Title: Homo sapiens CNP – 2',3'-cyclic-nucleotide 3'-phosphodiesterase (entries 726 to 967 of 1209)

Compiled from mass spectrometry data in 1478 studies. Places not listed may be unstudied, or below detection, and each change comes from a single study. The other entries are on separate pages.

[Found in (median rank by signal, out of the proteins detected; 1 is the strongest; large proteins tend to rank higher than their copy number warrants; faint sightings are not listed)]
- EGI-1 cells; #2200 of 5800 (1 study)
- activated CD4+ T cells; #1700 of 3400 (1 study)
- SCC-25 cells; #1700 of 3300 (1 study)
- HSC-6 cells; #1700 of 3200 (1 study)
- MOLT-16 cells; #1700 of 3400 (1 study)
- germinal vesicle oocytes; #2300 of 6000 (1 study)
- ChiPS4 cells; #1800 of 3900 (1 study)
- pancreatic ductal adenocarcinoma xenograft (Homo sapiens with Mus musculus); #1600 of 2800 (1 study)
- N/TERT keratinocytes; #2000 of 4700 (1 study)
- SW48 cells; #1700 of 3400 (1 study)
- LUHMES cells; #2000 of 4700 (2 studies, 1900 to 2200)
- ALL-SIL cells; #1700 of 3300 (1 study)
- NCI-H292 cells; #1300 of 2000 (1 study)
- B cells; #1600 of 2900 (3 studies, 1100 to 2100)
- myoblasts (Homo sapiens with Zika virus); #1700 of 3300 (1 study)
- HFF cells infected with parasites (Toxoplasma gondii with Homo sapiens); #1900 of 4000 (1 study)
- HSB-2 cells; #1700 of 3300 (1 study)
- CD8+ T cells; #1500 of 2500 (2 studies, 1300 to 1700)
- induced regulatory T cells; #1800 of 3500 (1 study)
- SCaBER cells; #2200 of 5400 (1 study)
- jejunal mucosa; #2400 of 6400 (1 study)
- BT-474 cells; #2300 of 5800 (4 studies, 1900 to 3700)
- HPB-ALL cells; #1700 of 3200 (1 study)
- P12-ICHIKAWA cells; #1800 of 3300 (1 study)
- SUP-T1 cells; #1600 of 2700 (2 studies)
- monocyte-derived mature dendritic cells (Homo sapiens with Human alphaherpesvirus 1); #1900 of 3900 (1 study)
- aortic smooth muscle cells; #2300 of 5300 (1 study)
- mature monocyte-derived dendritic cells (Homo sapiens with human herpesvirus 1); #1900 of 3800 (1 study)
- tumor-associated macrophages; #2100 of 4700 (2 studies, 1300 to 3000)
- HPDE cells; #1600 of 2500 (1 study)
- rectal cancer; #2000 of 4000 (1 study)
- intracellular in epithelial cells (Pseudomonas aeruginosa with Homo sapiens); #2100 of 4200 (1 study)
- alveolar type 2 epithelial cells; #1600 of 2600 (1 study)
- trophectoderm-like cells; #3000 of 8600 (1 study)
- cultured breast cell line; #2700 of 6900 (1 study)
- HD-MB03 cells; #2100 of 4300 (2 studies, 1900 to 2300)
- H1299 cells; #2700 of 7300 (3 studies, 1600 to 3100)
- NLF cells; #1900 of 3600 (1 study)
- bone marrow leukemic blasts; #1500 of 2200 (1 study)
- myocardium; #1700 of 2800 (1 study)
- skeletal muscle fibers; #1900 of 3200 (1 study)
- Huh7 xenograft tumor (Homo sapiens with Mus musculus); #2200 of 4400 (1 study)
- ascending colon; #1600 of 2300 (1 study)
- infrarenal aorta; #1600 of 2300 (1 study)
- gingival crevicular fluid (Homo sapiens with microbial community); #1700 of 2500 (1 study)
- HMy2.C1R cells; #2900 of 7700 (1 study)
- left ventricle myocardium; #1700 of 2700 (2 studies, 1600 to 1900)
- Caki-1 cells; #2000 of 3400 (1 study)
- BJ fibroblasts; #1700 of 2500 (1 study)
- NIH:OVCAR-3 cells; #2400 of 4900 (1 study)
- diffuse intrinsic pontine glioma cells; #1700 of 2600 (1 study)
- HGEK-16 gingival keratinocytes (Homo sapiens with Aggregatibacter aphrophilus); #2000 of 3300 (1 study)
- HGEK-16 gingival keratinocytes (Homo sapiens with Aggregatibacter actinomycetemcomitans); #2000 of 3300 (1 study)
- jejunal enterocytes; #2700 of 6200 (1 study)
- ABC-1 cells; #2000 of 3300 (1 study)
- thymus; #1900 of 3100 (1 study)
- AMO-1 cells; #2500 of 5300 (1 study)
- HGEK-16 gingival keratinocytes; #1900 of 3100 (1 study)
- HCT-15 cells; #2700 of 5900 (2 studies, 1700 to 3700)
- UM-UC-3 cells; #2300 of 4100 (2 studies, 1900 to 2700)
- low-density neutrophils; #2000 of 3200 (1 study)
- SK-N-BE(2)-C cells; #2500 of 4700 (1 study)
- pheochromocytoma cells; #2200 of 3600 (1 study)
- NCI-H1650 cells; #2100 of 3300 (1 study)
- soleus muscle; #2500 of 4700 (2 studies, 2000 to 3100)
- OE19 cells; #2100 of 3200 (1 study)
- LM3 cells; #2700 of 5300 (1 study)
- HGEK-16 gingival keratinocytes (Homo sapiens with Aggregatibacter aphrophilus with Aggregatibacter actinomycetemcomitans); #2200 of 3300 (1 study)
- NBL-S cells; #2500 of 3900 (1 study)
- BeWo b30 cells; #2600 of 4000 (1 study)
- MDA-MB-415 cells; #2800 of 4000 (1 study)

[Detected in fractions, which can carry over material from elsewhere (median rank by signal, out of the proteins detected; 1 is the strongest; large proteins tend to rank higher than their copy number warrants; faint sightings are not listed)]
- brain, sarkosyl-insoluble fraction; #1 of 2500 (1 study)
- cerebral cortex, sarkosyl-insoluble fraction; #1 of 1800 (1 study)
- brain white matter, myelin; #2 of 4600 (1 study)
- cerebral cortex, synaptoneurosomes; #4 of 5400 (1 study)
- white matter, extracellular vesicles; #6 of 3500 (1 study)
- angular gyrus, sarkosyl-insoluble fraction; #9 of 7500 (1 study)
- spinal cord, synaptoneurosomes; #8 of 5500 (1 study)
- subventricular zone, extracellular matrix; #3 of 700 (1 study)
- cingulate gyrus, sarkosyl-insoluble fraction; #4 of 1100 (1 study)
- brain, extracellular matrix; #6 of 1200 (1 study)
- angular gyrus, Sarkosyl-soluble fraction; #18 of 4000 (1 study)
- culture medium, virions (Mason-Pfizer monkey virus with Homo sapiens); #4 of 140 (1 study)
- A549 cells, early endosomes (Homo sapiens with Influenza A virus); #34 of 7400 (1 study)
- spinal cord, insoluble fraction; #11 of 690 (1 study)
- cerebral cortex, insoluble fraction; #16 of 1200 (1 study)
- parietal cortex, extracellular matrix; #14 of 590 (1 study)
- frontal cortex, extracellular matrix; #18 of 900 (1 study)
- middle frontal gyrus, membranes; #25 of 1700 (1 study)
- prefrontal cortex, large extracellular vesicles; #21 of 1100 (1 study)
- A549 cells, late endosomes (Homo sapiens with Influenza A virus); #66 of 7200 (1 study)
- cerebral cortex, microvessels; #66 of 6100 (1 study)
- cerebral cortex, synaptosomes; #25 of 840 (1 study)
- hippocampus, extracellular matrix; #21 of 500 (1 study)
- frontal cortex, aggregate-depleted supernatant; #38 of 1500 (1 study)
- substantia nigra, synaptosomes; #33 of 1100 (1 study)
- frontal cortex, sarkosyl-insoluble fraction; #39 of 1400 (2 studies, 31 to 47)
- brain microvessels, microvessels; #46 of 1600 (1 study)
- LAPC-4 cells, extracellular vesicles; #94 of 5600 (1 study)
- substantia nigra pars compacta, neuromelanin granules; #45 of 1200 (1 study)
- seminal plasma, extracellular vesicles; #73 of 2200 (1 study)
- iPSC-derived astrocytes, extracellular vesicles; #97 of 3600 (1 study)
- cerebellum, extracellular matrix; #33 of 390 (1 study)
- iPSC-derived astrocytes, extracellular vesicles (Homo sapiens with JC polyomavirus); #100 of 3600 (1 study)
- substantia nigra, neuromelanin granules; #81 of 1800 (1 study)
- hippocampus, RIPA buffer extract; #130 of 4200 (1 study)
- SW480 cells, extracellular vesicles; #85 of 1600 (2 studies, 82 to 88)
- brain, extracellular vesicles; #110 of 2400 (2 studies, 78 to 140)
- PANC-1 cells, extracellular vesicles; #110 of 2500 (1 study)
- ARPE-19 cells, early endosomes; #120 of 2600 (1 study)
- prefrontal cortex, small extracellular vesicles; #56 of 510 (1 study)
- PC-3 cells, extracellular vesicles; #79 of 1000 (1 study)
- prefrontal cortex, extracellular matrix; #48 of 350 (1 study)
- ARPE-19 cells, late endosomes; #130 of 2400 (1 study)
- glioblastoma cells, mitochondria-associated membranes; #240 of 7500 (1 study)
- glioma cells, extracellular vesicles; #91 of 980 (1 study)
- Expi293F cells, extracellular vesicles; #160 of 2900 (1 study)
- vascular smooth muscle cells, extracellular vesicles; #190 of 3900 (1 study)
- prefrontal cortex, extracellular vesicles; #91 of 820 (1 study)
- Brodmann area 39 cortex, sarkosyl-insoluble fraction; #110 of 1200 (1 study)
- IMR-90 cells, insoluble fraction; #280 of 7300 (1 study)
- appendix, lysosome-enriched fraction; #150 of 2100 (1 study)
- red blood cells, membranes; #92 of 770 (2 studies, 69 to 120)
- PC-3 cells, membranes; #230 of 4600 (1 study)
- K562 cells, lysosomal insoluble fraction; #200 of 3600 (1 study)
- frontal cortex, high-speed pellet; #120 of 1100 (1 study)
- HEK293T cells, extracellular vesicles; #190 of 2300 (4 studies, 41 to 370)
- MCF10A cells, extracellular vesicles; #160 of 1500 (2 studies, 150 to 170)
- HEK293T cells, lysosomes; #220 of 2700 (1 study)
- trophectoderm stem cells, extracellular vesicles; #200 of 2300 (1 study)
- MDA-MB-231 cells, extracellular vesicles; #190 of 1900 (5 studies, 160 to 430)
- MOLM-14 cells, extracellular vesicles; #230 of 2800 (1 study)
- hippocampus, extracellular vesicles; #130 of 870 (1 study)
- SupT1 cells, virions (Homo sapiens with Human immunodeficiency virus 1); #85 of 370 (1 study)
- brain microvascular endothelial cells, extracellular vesicles; #190 of 1500 (1 study)
- urine, extracellular vesicles; #170 of 1300 (8 studies, middle half 160 to 240)
- ARPE-19 cells, extracellular vesicles; #200 of 1700 (1 study)
- HT-29 cells, extracellular vesicles; #240 of 2300 (1 study)
- retinal pigment epithelium, mitochondria-enriched fraction; #330 of 4100 (1 study)
- SK-MEL-147 cells, extracellular vesicles; #120 of 500 (1 study)
- SK-BR-3 cells, membranes; #280 of 2500 (1 study)
- COLO 205 cells, extracellular vesicles; #260 of 2100 (1 study)
- nasal epithelial cells, mucus; #360 of 4000 (1 study)
- Jurkat cells, extracellular vesicles; #370 of 4100 (2 studies, 240 to 510)
- fibroblasts, organelles (Homo sapiens with Murine respirovirus); #480 of 6700 (1 study)
- bronchial epithelial cells, mucus; #370 of 4000 (1 study)
- NLF cells, plasma membrane; #400 of 4300 (1 study)
- K562 cells, lysosomes; #370 of 3700 (1 study)
- metastatic melanoma tissue, extracellular vesicles; #470 of 6000 (1 study)
- fibroblasts, organelles; #500 of 6700 (1 study)
- DOK cells, migrasomes; #300 of 2300 (1 study)
- brain microvascular endothelial cells, extracellular vesicles (Homo sapiens with Escherichia coli); #220 of 1200 (1 study)
- Caco-2 cells, extracellular vesicles; #260 of 1700 (1 study)
- SH-SY5Y cells, cell surface; #310 of 2300 (1 study)
- RL95-2 cells, extracellular vesicles; #250 of 1400 (1 study)
- saliva, extracellular vesicles; #220 of 1100 (1 study)
- regulatory T cells, extracellular vesicles; #200 of 840 (1 study)
- Kelly cells, plasma membrane; #390 of 3400 (1 study)
- myoblasts, membranes; #380 of 3000 (1 study)
- MIA PaCa-2 cells, membranes; #330 of 2300 (1 study)
- virions (Human betaherpesvirus 5 with Homo sapiens); #340 of 2300 (2 studies, 230 to 440)
- MT-2 cells, extracellular vesicles (Homo sapiens with human T-lymphotropic virus 1); #170 of 570 (1 study)
- PLB-985 cells, extracellular vesicles; #280 of 1500 (1 study)
- HEK293F cells, microsomes; #420 of 3500 (1 study)
- rhabdomyosarcoma cells, membranes; #480 of 4500 (1 study)
- HepG2 cells, mitochondria; #300 of 1700 (1 study)
- HEK293T cells, SEC61b-positive ER membrane vesicles; #300 of 1700 (1 study)
- retina, RIPA buffer extract; #500 of 4600 (1 study)
- MRC-5 cells, membranes; #390 of 2800 (1 study)
- PLB-985 cells, extracellular vesicles (Homo sapiens with Aspergillus fumigatus); #290 of 1500 (1 study)
- cardiac progenitor cells, extracellular vesicles; #230 of 960 (2 studies)
- HCT116 cells, extracellular vesicles; #330 of 1800 (1 study)
- SH-SY5Y cells, plasma membrane; #520 of 4600 (1 study)
- CD4+ T cells, extracellular vesicles; #240 of 1000 (1 study)
- SHEP21N cells, membranes; #440 of 3200 (1 study)
- hippocampus, lysis buffer extract; #510 of 4300 (1 study)
- amniotic fluid, extracellular vesicles; #460 of 3400 (3 studies, 250 to 640)
- placental mesenchymal stromal cells, extracellular vesicles; #230 of 880 (1 study)
- brain, total lysate; #260 of 1100 (1 study)
- HEK293 cells, mitochondria; #430 of 2900 (7 studies, 340 to 520)
- caudate nucleus, extracellular vesicles; #230 of 840 (1 study)
- engineered vascular tissue, ECM-enriched extract (guanidine); #720 of 7800 (1 study)
- A3.01 cells, extracellular vesicles; #220 of 770 (1 study)
- SH-SY5Y cells, mitochondria; #450 of 3000 (1 study)
- IMR-5 cells, plasma membrane; #570 of 4500 (1 study)
- HCT116 cells, membranes; #530 of 3800 (1 study)
- HEK293 cells, soluble fraction; #560 of 4300 (1 study)
- T24 cells, extracellular matrix; #260 of 880 (1 study)
- MCF-7 cells, extracellular vesicles; #400 of 2100 (1 study)
- SK-OV-3 cells, extracellular vesicles; #310 of 1200 (1 study)
- NBL-S cells, plasma membrane; #620 of 4800 (1 study)
- ascites, extracellular vesicles; #360 of 1500 (1 study)
- K562 cells, mitochondria insoluble fraction; #500 of 2700 (1 study)
- Ewing sarcoma xenograft tumors, plasma membrane (Homo sapiens with Mus musculus); #410 of 1800 (1 study)
- NB-EBC1 cells, plasma membrane; #680 of 5000 (1 study)
- kidney tubulointerstitium, extracellular matrix-enriched fraction; #380 of 1500 (1 study)
- LoVo cells, extracellular vesicles; #430 of 2000 (1 study)
- HUVEC, extracellular matrix deposit; #400 of 1700 (1 study)
- MDA-MB-231 cells, nucleus; #680 of 4600 (1 study)
- pancreatic stellate cells, cell surface; #420 of 1800 (1 study)
- Caco-2 cells, membranes; #520 of 2600 (1 study)
- MDA-MB-231 cells, membranes; #670 of 4300 (1 study)
- K562 cells, mitochondria; #570 of 3100 (1 study)
- K562 cells, NP-40-soluble fraction; #760 of 5400 (1 study)
- plasma cells, cell surface; #630 of 3500 (1 study)
- glioblastoma cells, culture medium; #520 of 2300 (1 study)
- SK-N-AS cells, plasma membrane; #710 of 4400 (1 study)
- KE-37 cells, centrosomes; #610 of 3000 (1 study)
- liver, RIPA-insoluble fraction; #440 of 1600 (1 study)
- engineered vascular tissue, soluble extract; #1000 of 8100 (1 study)
- KM12L4a cells, culture medium; #610 of 2700 (1 study)
- U2OS cells, mitochondrial membranes; #700 of 3600 (1 study)
- neuroblastoma xenograft, plasma membrane; #770 of 4300 (1 study)
- LNCaP cells, extracellular vesicles; #740 of 3800 (1 study)
- HEK293T cells, REEP5-positive ER membrane vesicles; #720 of 3700 (1 study)
- iPSC-derived cortical neurons, insoluble fraction; #690 of 3200 (1 study)
- HBEC34-KT cells, culture medium; #870 of 5000 (1 study)
- C91/PL cells, virions (Homo sapiens with Human T-lymphotropic virus 1); #560 of 2100 (1 study)
- kidney organoids, cellular fraction; #800 of 4100 (1 study)
- apoptotic bodies, extracellular vesicles; #590 of 2200 (1 study)
- SK-N-BE(2)-C cells, plasma membrane; #880 of 4900 (1 study)
- aorta, heparin cation exchange peak; #550 of 1900 (1 study)
- fibroblasts, nucleus (Homo sapiens with Murine respirovirus); #1000 of 6600 (1 study)
- breast adipose tissue, extracellular vesicles; #610 of 2300 (1 study)
- HEK293T cells, mitochondria; #700 of 2900 (1 study)
- liver, microsomes; #810 of 3800 (1 study)
- iPSC-derived cardiac fibroblast matrix, decellularized extracellular matrix; #1000 of 5700 (1 study)
- pancreatic cancer cell lines, cell surface; #820 of 3600 (1 study)
- fibroblasts, nucleus; #1100 of 6600 (1 study)
- HEK293T cells, microsomes; #1100 of 6400 (1 study)
- HAP1 cells, mitochondria; #780 of 2700 (1 study)
- P493-6 cells, membranes; #780 of 2700 (1 study)
- NGP cells, plasma membrane; #1100 of 5500 (1 study)
- foreskin fibroblasts, cytoplasm; #1200 of 5900 (1 study)
- HEK293 cells, nucleoplasm; #960 of 3700 (2 studies, 870 to 1000)
- fibroblasts, mitochondria-enriched membranes; #900 of 3100 (1 study)
- RPE1 cells, chromatin; #1100 of 4600 (1 study)
- liver, low-speed pellet; #1000 of 3600 (1 study)
- RPMI 8226 cells, cell surface; #990 of 3400 (1 study)
- BEAS-2B cells, cytoplasm; #1100 of 3800 (1 study)
- HEK293F cells, cytoplasm; #1300 of 5700 (1 study)
- U2OS cells, mitochondria-enriched membranes; #1100 of 3900 (1 study)